Palmitoylethanolamide

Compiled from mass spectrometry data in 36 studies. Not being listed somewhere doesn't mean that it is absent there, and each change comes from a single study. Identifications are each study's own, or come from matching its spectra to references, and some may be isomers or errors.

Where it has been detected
blood plasma (Homo sapiens)	6 studies
feces (Homo sapiens)	4 studies
blood serum (Homo sapiens)	2 studies
blood plasma (Mus musculus)	2 studies
feces (microbial community with Homo sapiens)	2 studies
whole animal (Caenorhabditis elegans)	1 study
head (Drosophila melanogaster)	1 study
cultured cells (Eggerthella lenta)	1 study
cultured cells (Fusobacterium nucleatum)	1 study
cerebrospinal fluid (Homo sapiens)	1 study
blood (Homo sapiens)	1 study
thyroid (Homo sapiens)	1 study
amniotic fluid (Homo sapiens)	1 study
urine (Homo sapiens)	1 study
clear cell renal cell carcinoma (Homo sapiens)	1 study
kidney (Homo sapiens)	1 study
brain (Mesocricetus auratus)	1 study
blood plasma (Mirounga angustirostris)	1 study
small intestine contents (Mus musculus)	1 study
liver (Mus musculus)	1 study
intestinal epithelial cells (Mus musculus)	1 study
Fh1fl/fl cells (Mus musculus)	1 study
Fh1-/- cells (Mus musculus)	1 study
extraocular muscle (Mus musculus)	1 study
cerebral cortex (Mus musculus)	1 study
feces (Mus musculus)	1 study
brain (Mus musculus)	1 study
CD4+ T cells (Mus musculus)	1 study
cecal contents (Mus musculus)	1 study
microglia (Mus musculus)	1 study
cortex (Mus musculus)	1 study
liver (Rattus norvegicus)	1 study
stool culture (microbial community)	1 study

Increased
human stool samples | Crohn's disease vs non-IBD controls | 2.3-fold (n=56)
human stool samples | ulcerative colitis vs non-IBD controls | 1.8-fold (n=56)
stool of healthy adult volunteers | exclusive enteral nutrition diet vs omnivore diet | 5.8-fold (n=10)
feces of adult C57BL/6 mice | Altered Schaedler Flora colonization vs germ-free | 2.2-fold (n=7)
feces of adult C57BL/6 mice | specific-pathogen-free microbiota vs germ-free | 1.6-fold (n=6)

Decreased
feces of infants and young children | age 2 months vs birth | 3.3-fold (n=40)
feces of infants and young children | age 24 months vs birth | 2.8-fold (n=40)